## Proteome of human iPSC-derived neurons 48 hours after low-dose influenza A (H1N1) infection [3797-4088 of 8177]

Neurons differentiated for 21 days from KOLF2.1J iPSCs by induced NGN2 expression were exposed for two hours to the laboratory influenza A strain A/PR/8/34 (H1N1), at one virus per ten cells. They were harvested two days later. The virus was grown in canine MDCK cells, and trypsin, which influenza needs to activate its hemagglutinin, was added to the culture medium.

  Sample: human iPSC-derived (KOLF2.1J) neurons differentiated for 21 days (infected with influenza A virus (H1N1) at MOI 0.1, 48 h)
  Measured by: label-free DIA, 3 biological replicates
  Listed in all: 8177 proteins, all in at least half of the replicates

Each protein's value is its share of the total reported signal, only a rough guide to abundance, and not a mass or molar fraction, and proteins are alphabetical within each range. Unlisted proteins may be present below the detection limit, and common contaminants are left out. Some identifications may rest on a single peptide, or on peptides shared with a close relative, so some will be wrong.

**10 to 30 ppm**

| gene | accession | protein |
| --- | --- | --- |
| AAMP | Q13685 | Angio-associated migratory cell protein |
| ABCC1 | P33527 | Multidrug resistance-associated protein 1 |
| ABHD17B | Q5VST6 | Alpha/beta hydrolase domain-containing protein 17B |
| ABL1/ABL2 | P00519 | Tyrosine-protein kinase ABL1 |
| ACSF3 | Q4G176 | Malonate--CoA ligase ACSF3, mitochondrial |
| ADAM22 | Q9P0K1 | Disintegrin and metalloproteinase domain-containing protein 22 |
| ADCY8 | P40145 | Adenylate cyclase type 8 |
| ADCY9 | O60503 | Adenylate cyclase type 9 |
| ADPGK | Q9BRR6 | ADP-dependent glucokinase |
| AGAP2 | Q99490 | Arf-GAP with GTPase, ANK repeat and PH domain-containing protein 2 |
| ALKBH4 | Q9NXW9 | Alpha-ketoglutarate-dependent dioxygenase alkB homolog 4 |
| ALKBH5 | Q6P6C2 | RNA demethylase ALKBH5 |
| AMFR | Q9UKV5 | E3 ubiquitin-protein ligase AMFR |
| ANAPC1 | Q9H1A4 | Anaphase-promoting complex subunit 1 |
| ANKIB1 | Q9P2G1 | Ankyrin repeat and IBR domain-containing protein 1 |
| AP4E1 | Q9UPM8 | AP-4 complex subunit epsilon-1 |
| APBA2 | Q99767 | Amyloid-beta A4 precursor protein-binding family A member 2 |
| APOE | P02649 | Apolipoprotein E |
| ARHGAP17 | Q68EM7 | Rho GTPase-activating protein 17 |
| ARHGAP5 | Q13017 | Rho GTPase-activating protein 5 |
| ARL6 | Q9H0F7 | ADP-ribosylation factor-like protein 6 |
| ASCC1 | Q8N9N2 | Activating signal cointegrator 1 complex subunit 1 |
| ASPH | Q12797 | Aspartyl/asparaginyl beta-hydroxylase |
| ATG9A | Q7Z3C6 | Autophagy-related protein 9A |
| ATP11C | Q8NB49 | Phospholipid-transporting ATPase IG |
| AUP1 | Q9Y679 | Lipid droplet-regulating VLDL assembly factor AUP1 |
| B3GALT6 | Q96L58 | Beta-1,3-galactosyltransferase 6 |
| BACH2 | Q9BYV9 | Transcription regulator protein BACH2 |
| BCCIP | Q9P287 | BRCA2 and CDKN1A-interacting protein |
| BICD1/BICD2 | Q96G01 | Protein bicaudal D homolog 1 |
| BRAP | Q7Z569 | BRCA1-associated protein |
| BRIX1 | Q8TDN6 | Ribosome biogenesis protein BRX1 homolog |
| BTAF1 | O14981 | TATA-binding protein-associated factor 172 |
| C1orf198 | Q9H425 | Uncharacterized protein C1orf198 |
| C2orf69 | Q8N8R5 | Mitochondrial protein C2orf69 |
| CACNA1E | Q15878 | Voltage-dependent R-type calcium channel subunit alpha-1E |
| CAST | P20810 | Calpastatin |
| CBR3 | O75828 | Carbonyl reductase [NADPH] 3 |
| CCNYL1 | Q8N7R7 | Cyclin-Y-like protein 1 |
| CEMIP2 | Q9UHN6 | Cell surface hyaluronidase CEMIP2 |
| CEP170B | Q9Y4F5 | Centrosomal protein of 170 kDa protein B |
| CHD8 | Q9HCK8 | Chromodomain-helicase-DNA-binding protein 8 |
| CHURC1 | Q8WUH1 | Protein Churchill |
| CMTR1 | Q8N1G2 | Cap-specific mRNA (nucleoside-2'-O-)-methyltransferase 1 |
| CNOT7 | Q9UIV1 | CCR4-NOT transcription complex subunit 7 |
| COCH | O43405 | Cochlin |
| COG3 | Q96JB2 | Conserved oligomeric Golgi complex subunit 3 |
| COL6A1 | P12109 | Collagen alpha-1(VI) chain |
| CPNE7 | Q9UBL6 | Copine-7 |
| CPSF4 | O95639 | Cleavage and polyadenylation specificity factor subunit 4 |
| CTNNA1 | P35221 | Catenin alpha-1 |
| CYP4X1 | Q8N118 | Cytochrome P450 4X1 |
| DAGLB | Q8NCG7 | Diacylglycerol lipase-beta |
| DCK | P27707 | Deoxycytidine kinase |
| DDHD1 | Q8NEL9 | Phospholipase DDHD1 |
| DDRGK1 | Q96HY6 | DDRGK domain-containing protein 1 |
| DDX27 | Q96GQ7 | Probable ATP-dependent RNA helicase DDX27 |
| DENND10/DENND10P1 | Q8TCE6 | DENN domain-containing protein 10 |
| DESI1 | Q6ICB0 | Desumoylating isopeptidase 1 |
| DGLUCY | Q7Z3D6 | D-glutamate cyclase, mitochondrial |
| DHRS4/DHRS4L1 | Q9BTZ2 | Dehydrogenase/reductase SDR family member 4 |
| DLG5 | Q8TDM6 | Disks large homolog 5 |
| DMAC2L | Q99766 | ATP synthase subunit s, mitochondrial |
| DNAJB2 | P25686 | DnaJ homolog subfamily B member 2 |
| DNAJC5 | Q9H3Z4 | DnaJ homolog subfamily C member 5 |
| DNMT1 | P26358 | DNA (cytosine-5)-methyltransferase 1 |
| DNPEP | Q9ULA0 | Aspartyl aminopeptidase |
| DPF3 | Q92784 | Zinc finger protein DPF3 |
| DPH5 | Q9H2P9 | Diphthine methyl ester synthase |
| DPP9 | Q86TI2 | Dipeptidyl peptidase 9 |
| DYNLT3 | P51808 | Dynein light chain Tctex-type 3 |
| DYSF | O75923 | Dysferlin |
| EFNA3 | P52797 | Ephrin-A3 |
| EFNB2 | P52799 | Ephrin-B2 |
| EIF4ENIF1 | Q9NRA8 | Eukaryotic translation initiation factor 4E transporter |
| ELP2 | Q6IA86 | Elongator complex protein 2 |
| ENSA | O43768 | Alpha-endosulfine |
| EXOSC2 | Q13868 | Exosome complex component RRP4 |
| EXOSC5 | Q9NQT4 | Exosome complex component RRP46 |
| EXTL2 | Q9UBQ6 | Exostosin-like 2 |
| EZR | P15311 | Ezrin |
| FADS1 | O60427 | Acyl-CoA (8-3)-desaturase |
| FBXO42 | Q6P3S6 | F-box only protein 42 |
| FBXO45 | P0C2W1 | F-box/SPRY domain-containing protein 1 |
| FKBP10 | Q96AY3 | Peptidyl-prolyl cis-trans isomerase FKBP10 |
| FKBP9 | O95302 | Peptidyl-prolyl cis-trans isomerase FKBP9 |
| FTH1 | P02794 | Ferritin heavy chain |
| FTSJ3 | Q8IY81 | pre-rRNA 2'-O-ribose RNA methyltransferase FTSJ3 |
| FXYD6 | Q9H0Q3 | FXYD domain-containing ion transport regulator 6 |
| GBA3 | Q9H227 | Cytosolic beta-glucosidase |
| GDAP2 | Q9NXN4 | Ganglioside-induced differentiation-associated protein 2 |
| GLA | P06280 | Alpha-galactosidase A |
| GLRX5 | Q86SX6 | Glutaredoxin-related protein 5, mitochondrial |
| GNB4 | Q9HAV0 | Guanine nucleotide-binding protein subunit beta-4 |
| GPAT4 | Q86UL3 | Glycerol-3-phosphate acyltransferase 4 |
| GPRIN3 | Q6ZVF9 | G protein-regulated inducer of neurite outgrowth 3 |
| GRIA4 | P48058 | Glutamate receptor 4 |
| GRID1 | Q9ULK0 | Glutamate receptor ionotropic, delta-1 |
| GSTK1 | Q9Y2Q3 | Glutathione S-transferase kappa 1 |
| GTF2B | Q00403 | Transcription initiation factor IIB |
| GTF3C4 | Q9UKN8 | General transcription factor 3C polypeptide 4 |
| GTPBP3 | Q969Y2 | 5-taurinomethyluridine-[tRNA] synthase subunit GTPB3, mitochondrial |
| HEXIM1 | O94992 | Protein HEXIM1 |
| HOOK3 | Q86VS8 | Protein Hook homolog 3 |
| HSD17B8 | Q92506 | (3R)-3-hydroxyacyl-CoA dehydrogenase |
| ICA1/ICA1L | Q05084 | Islet cell autoantigen 1 |
| INTS3 | Q68E01 | Integrator complex subunit 3 |
| IRF2BPL | Q9H1B7 | Probable E3 ubiquitin-protein ligase IRF2BPL |
| KBTBD2 | Q8IY47 | Kelch repeat and BTB domain-containing protein 2 |
| KCTD7 | Q96MP8 | BTB/POZ domain-containing protein KCTD7 |
| KDELR1 | P24390 | ER lumen protein-retaining receptor 1 |
| KIF1B | O60333 | Kinesin-like protein KIF1B |
| LAPTM4B | Q86VI4 | Lysosomal-associated transmembrane protein 4B |
| LARP4B | Q92615 | La-related protein 4B |
| LGALS8 | O00214 | Galectin-8 |
| LHPP | Q9H008 | Phospholysine phosphohistidine inorganic pyrophosphate phosphatase |
| LMF2 | Q9BU23 | Lipase maturation factor 2 |
| LMNA | P02545 | Prelamin-A/C |
| LONRF2 | Q1L5Z9 | LON peptidase N-terminal domain and RING finger protein 2 |
| LRFN1 | Q9P244 | Leucine-rich repeat and fibronectin type III domain-containing protein 1 |
| LYPLAL1 | Q5VWZ2 | Lysophospholipase-like protein 1 |
| MAZ | P56270 | Myc-associated zinc finger protein |
| MBD3 | O95983 | Methyl-CpG-binding domain protein 3 |
| MCM6 | Q14566 | DNA replication licensing factor MCM6 |
| MICOS10 | Q5TGZ0 | MICOS complex subunit MIC10 |
| MICU1 | Q9BPX6 | Calcium uptake protein 1, mitochondrial |
| MIOS | Q9NXC5 | GATOR2 complex protein MIOS |
| MRAS | O14807 | Ras-related protein M-Ras |
| MRPL43 | Q8N983 | Large ribosomal subunit protein mL43 |
| MRPS24 | Q96EL2 | Small ribosomal subunit protein uS3m |
| MRTFA | Q969V6 | Myocardin-related transcription factor A |
| MSH3 | P20585 | DNA mismatch repair protein Msh3 |
| MSTO1 | Q9BUK6 | Protein misato homolog 1 |
| MT-CYB | P00156 | Cytochrome b |
| MTFP1 | Q9UDX5 | Mitochondrial fission process protein 1 |
| MTHFR | P42898 | Methylenetetrahydrofolate reductase (NADPH) |
| MTIF2 | P46199 | Translation initiation factor IF-2, mitochondrial |
| MYD88 | Q99836 | Myeloid differentiation primary response protein MyD88 |
| NAA40 | Q86UY6 | N-alpha-acetyltransferase 40 |
| NACC1 | Q96RE7 | Nucleus accumbens-associated protein 1 |
| NAGLU | P54802 | Alpha-N-acetylglucosaminidase |
| NAPRT | Q6XQN6 | Nicotinate phosphoribosyltransferase |
| NCOA7 | Q8NI08 | Nuclear receptor coactivator 7 |
| NDUFB8 | O95169 | NADH dehydrogenase [ubiquinone] 1 beta subcomplex subunit 8, mitochondrial |
| NDUFS6 | O75380 | NADH dehydrogenase [ubiquinone] iron-sulfur protein 6, mitochondrial |
| NIFK | Q9BYG3 | MKI67 FHA domain-interacting nucleolar phosphoprotein |
| NMD3 | Q96D46 | 60S ribosomal export protein NMD3 |
| NOC3L | Q8WTT2 | Nucleolar complex protein 3 homolog |
| NOP2 | P46087 | 28S rRNA (cytosine(4447)-C(5))-methyltransferase |
| NSG1 | P42857 | Neuronal vesicle trafficking-associated protein 1 |
| NTF3 | P20783 | Neurotrophin-3 |
| NUFIP2 | Q7Z417 | FMR1-interacting protein NUFIP2 |
| NUP153 | P49790 | Nuclear pore complex protein Nup153 |
| OSGEPL1 | Q9H4B0 | tRNA N6-adenosine threonylcarbamoyltransferase, mitochondrial |
| OTULIN | Q96BN8 | Ubiquitin thioesterase otulin |
| PALS2 | Q9NZW5 | Protein PALS2 |
| PAM | P19021 | Peptidyl-glycine alpha-amidating monooxygenase |
| PAM16 | Q9Y3D7 | Mitochondrial import inner membrane translocase subunit TIM16 |
| PCDH10 | Q9P2E7 | Protocadherin-10 |
| PCDH7 | O60245 | Protocadherin-7 |
| PCID2 | Q5JVF3 | PCI domain-containing protein 2 |
| PDCD11 | Q14690 | Protein RRP5 homolog |
| PDE4D | Q08499 | 3',5'-cyclic-AMP phosphodiesterase 4D |
| PDE4DIP | Q5VU43 | Myomegalin |
| PDZD8 | Q8NEN9 | PDZ domain-containing protein 8 |
| PELI2 | Q9HAT8 | E3 ubiquitin-protein ligase pellino homolog 2 |
| PGM2 | Q96G03 | Phosphopentomutase |
| PHACTR1 | Q9C0D0 | Phosphatase and actin regulator 1 |
| PHIP/BRWD1 | Q8WWQ0 | PH-interacting protein |
| PHLDB1 | Q86UU1 | Pleckstrin homology-like domain family B member 1 |
| PIK3CD | O00329 | Phosphatidylinositol 4,5-bisphosphate 3-kinase catalytic subunit delta isoform |
| PIN4 | Q9Y237 | Peptidyl-prolyl cis-trans isomerase NIMA-interacting 4 |
| PLOD3 | O60568 | Multifunctional procollagen lysine hydroxylase and glycosyltransferase LH3 |
| PLXNB2 | O15031 | Plexin-B2 |
| PML | P29590 | Protein PML |
| POLR2H | P52434 | DNA-directed RNA polymerases I, II, and III subunit RPABC3 |
| POLR2I | P36954 | DNA-directed RNA polymerase II subunit RPB9 |
| PON1 | P27169 | Serum paraoxonase/arylesterase 1 |
| PPP1R9A | Q9ULJ8 | Neurabin-1 |
| PPP4R3A | Q6IN85 | Serine/threonine-protein phosphatase 4 regulatory subunit 3A |
| PPTC7 | Q8NI37 | Protein phosphatase PTC7 homolog |
| PRORP | O15091 | Mitochondrial ribonuclease P catalytic subunit |
| PRRC1 | Q96M27 | Protein PRRC1 |
| PSMG2 | Q969U7 | Proteasome assembly chaperone 2 |
| PTGR2 | Q8N8N7 | Prostaglandin reductase 2 |
| PTPRD | P23468 | Receptor-type tyrosine-protein phosphatase delta |
| PTRH2 | Q9Y3E5 | Peptidyl-tRNA hydrolase 2, mitochondrial |
| PTRHD1 | Q6GMV3 | Putative peptidyl-tRNA hydrolase PTRHD1 |
| PURA | Q00577 | Transcriptional activator protein Pur-alpha |
| PWP2 | Q15269 | Periodic tryptophan protein 2 homolog |
| PYCR3 | Q53H96 | Pyrroline-5-carboxylate reductase 3 |
| RABL3 | Q5HYI8 | Rab-like protein 3 |
| RAD21 | O60216 | Double-strand-break repair protein rad21 homolog |
| RANBP9 | Q96S59 | Ran-binding protein 9 |
| RASAL2 | Q9UJF2 | Ras GTPase-activating protein nGAP |
| RBKS | Q9H477 | Ribokinase |
| RBM15B | Q8NDT2 | Putative RNA-binding protein 15B |
| RBM22 | Q9NW64 | Pre-mRNA-splicing factor RBM22 |
| RBM42 | Q9BTD8 | RNA-binding protein 42 |
| RBX1 | P62877 | E3 ubiquitin-protein ligase RBX1 |
| RCAN1 | P53805 | Calcipressin-1 |
| RCHY1 | Q96PM5 | RING finger and CHY zinc finger domain-containing protein 1 |
| RCOR2 | Q8IZ40 | REST corepressor 2 |
| RGMA | Q96B86 | Repulsive guidance molecule A |
| RGS3 | P49796 | Regulator of G-protein signaling 3 |
| RGS7 | P49802 | Regulator of G-protein signaling 7 |
| RIOK3 | O14730 | Serine/threonine-protein kinase RIO3 |
| RNF25 | Q96BH1 | E3 ubiquitin-protein ligase RNF25 |
| RPAP1 | Q9BWH6 | RNA polymerase II-associated protein 1 |
| RPAP3 | Q9H6T3 | RNA polymerase II-associated protein 3 |
| RPL7L1 | Q6DKI1 | Ribosomal protein uL30-like |
| RPRD2 | Q5VT52 | Regulation of nuclear pre-mRNA domain-containing protein 2 |
| RSBN1 | Q5VWQ0 | Lysine-specific demethylase 9 |
| RTF1 | Q92541 | RNA polymerase-associated protein RTF1 homolog |
| RTN4IP1 | Q8WWV3 | NAD(P)H oxidoreductase RTN4IP1, mitochondrial |
| SARDH | Q9UL12 | Sarcosine dehydrogenase, mitochondrial |
| SCFD2 | Q8WU76 | Sec1 family domain-containing protein 2 |
| SEH1L | Q96EE3 | Nucleoporin SEH1 |
| SEL1L | Q9UBV2 | Protein sel-1 homolog 1 |
| SELENOF | O60613 | Selenoprotein F |
| SEMA4B | Q9NPR2 | Semaphorin-4B |
| SETMAR | Q53H47 | Histone-lysine N-methyltransferase SETMAR |
| SEZ6L | Q9BYH1 | Seizure 6-like protein |
| SH2D3C | Q8N5H7 | SH2 domain-containing protein 3C |
| SH3KBP1 | Q96B97 | SH3 domain-containing kinase-binding protein 1 |
| SHC4/SHC1 | Q6S5L8 | SHC-transforming protein 4 |
| SIN3A | Q96ST3 | Paired amphipathic helix protein Sin3a |
| SIRT5 | Q9NXA8 | NAD-dependent protein deacylase sirtuin-5, mitochondrial |
| SLC1A5 | Q15758 | Neutral amino acid transporter B(0) |
| SLC22A23 | A1A5C7 | Solute carrier family 22 member 23 |
| SLC25A15 | Q9Y619 | Mitochondrial ornithine transporter 1 |
| SLC25A17 | O43808 | Peroxisomal membrane protein PMP34 |
| SLC25A29 | Q8N8R3 | Mitochondrial basic amino acids transporter |
| SLC30A7 | Q8NEW0 | Zinc transporter 7 |
| SLC38A2 | Q96QD8 | Sodium-coupled neutral amino acid symporter 2 |
| SLC39A6 | Q13433 | Zinc transporter ZIP6 |
| SLC41A3 | Q96GZ6 | Solute carrier family 41 member 3 |
| SLC9A7 | Q96T83 | Sodium/hydrogen exchanger 7 |
| SMARCAD1 | Q9H4L7 | SWI/SNF-related matrix-associated actin-dependent regulator of chromatin subfamily A containing DEAD/H box 1 |
| SMG9 | Q9H0W8 | Nonsense-mediated mRNA decay factor SMG9 |
| SNPH | O15079 | Syntaphilin |
| SNX5 | Q9Y5X3 | Sorting nexin-5 |
| SORBS1 | Q9BX66 | Sorbin and SH3 domain-containing protein 1 |
| SPHK2 | Q9NRA0 | Sphingosine kinase 2 |
| SPNS1 | Q9H2V7 | Protein spinster homolog 1 |
| SPTLC2 | O15270 | Serine palmitoyltransferase 2 |
| SREK1 | Q8WXA9 | Splicing regulatory glutamine/lysine-rich protein 1 |
| SSH2 | Q76I76 | Protein phosphatase Slingshot homolog 2 |
| STAMBP | O95630 | STAM-binding protein |
| STARD10 | Q9Y365 | START domain-containing protein 10 |
| STAT5B | P51692 | Signal transducer and activator of transcription 5B |
| STK25 | O00506 | Serine/threonine-protein kinase 25 |
| STON2 | Q8WXE9 | Stonin-2 |
| STXBP3 | O00186 | Syntaxin-binding protein 3 |
| STXBP5 | Q5T5C0 | Syntaxin-binding protein 5 |
| SV2C | Q496J9 | Synaptic vesicle glycoprotein 2C |
| SYNM | O15061 | Synemin |
| SYT17 | Q9BSW7 | Synaptotagmin-17 |
| TARBP2 | Q15633 | RISC-loading complex subunit TARBP2 |
| TECPR2 | O15040 | Tectonin beta-propeller repeat-containing protein 2 |
| THEM4 | Q5T1C6 | Acyl-coenzyme A thioesterase THEM4 |
| THOC1 | Q96FV9 | THO complex subunit 1 |
| THOC6 | Q86W42 | THO complex subunit 6 |
| TMEM184C | Q9NVA4 | Transmembrane protein 184C |
| TMEM9B/TMEM9 | Q9NQ34 | Transmembrane protein 9B |
| TOP2A | P11388 | DNA topoisomerase 2-alpha |
| TOR2A | Q8N2E6 | Prosalusin |
| TRAPPC8 | Q9Y2L5 | Trafficking protein particle complex subunit 8 |
| TRIP12 | Q14669 | E3 ubiquitin-protein ligase TRIP12 |
| TRMT1 | Q9NXH9 | tRNA (guanine(26)-N(2))-dimethyltransferase |
| TRRAP | Q9Y4A5 | Transformation/transcription domain-associated protein |
| TSPAN14 | Q8NG11 | Tetraspanin-14 |
| TSPAN9 | O75954 | Tetraspanin-9 |
| TTC19 | Q6DKK2 | Tetratricopeptide repeat protein 19, mitochondrial |
| TYMS | P04818 | Thymidylate synthase |
| UBTD2 | Q8WUN7 | Ubiquitin domain-containing protein 2 |
| UCK1/UCK2 | Q9HA47 | Uridine-cytidine kinase 1 |
| UCKL1 | Q9NWZ5 | Uridine-cytidine kinase-like 1 |
| UQCRB | P14927 | Cytochrome b-c1 complex subunit 7 |
| USP35 | Q9P2H5 | Ubiquitin carboxyl-terminal hydrolase 35 |
| USP48 | Q86UV5 | Ubiquitin carboxyl-terminal hydrolase 48 |
| VCAN | P13611 | Versican core protein |
| VIRMA | Q69YN4 | Protein virilizer homolog |
| VMA12 | Q8N511 | Vacuolar ATPase assembly protein VMA12 |
| WASHC2A/WASHC2C | Q641Q2 | WASH complex subunit 2A |
| WDR33 | Q9C0J8 | pre-mRNA 3' end processing protein WDR33 |
| WDR45B | Q5MNZ6 | WD repeat domain phosphoinositide-interacting protein 3 |
| WRNIP1 | Q96S55 | ATPase WRNIP1 |
| XRN1 | Q8IZH2 | 5'-3' exoribonuclease 1 |
| YIPF3 | Q9GZM5 | Protein YIPF3 |
| ZDHHC17 | Q8IUH5 | Palmitoyltransferase ZDHHC17 |
| ZNG1C/ZNG1F/ZNG1A/… | Q5JTY5 | Zinc-regulated GTPase metalloprotein activator 1C |